Title: Rmnd5a – Required for meiotic nuclear division 5 homolog A, Rattus norvegicus

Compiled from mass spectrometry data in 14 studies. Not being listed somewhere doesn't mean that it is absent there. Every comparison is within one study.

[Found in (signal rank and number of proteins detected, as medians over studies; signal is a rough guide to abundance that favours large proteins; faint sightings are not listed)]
NR8383 cells  rank 3000 of 6000 (1 study)
frontal cortex  rank 3000 of 5800 (2 studies, 3000 to 3100)
INS-1E cells  rank 4500 of 10000 (1 study)
primitive heart tube  rank 3900 of 7100 (1 study)
spinal cord  rank 3800 of 6700 (2 studies, 3600 to 4000)
testis  rank 3500 of 5600 (1 study)
INS-1 cells  rank 3400 of 5000 (1 study)
heart primordium  rank 4300 of 7200 (1 study)
heart  rank 4700 of 6700 (1 study)
hippocampus  rank 5300 of 8500 (2 studies, 5100 to 5500)

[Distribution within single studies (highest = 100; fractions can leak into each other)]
fractions of INS-1E cells: cytoplasm 100, whole 48, membranes 27, nucleus 27

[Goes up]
hearts of young Sprague-Dawley rats, males and females pooled; doxorubicin vs saline: 1.7× (n=6)

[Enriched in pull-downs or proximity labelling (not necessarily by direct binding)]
anti-AKAP2 immunoprecipitations from primary rat cardiac fibroblasts; AKAP2 immunoprecipitation vs control IgG: quantified only in AKAP2 IP (n=3)

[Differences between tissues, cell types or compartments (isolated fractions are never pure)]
Rattus norvegicus INS-1E cells; cytoplasm vs total lysate: 1.6× higher (n=3)
Rattus norvegicus INS-1E cells; membrane fraction vs total lysate: 1.9× lower (n=3)
Rattus norvegicus INS-1E cells; nucleus vs total lysate: 1.8× lower (n=3)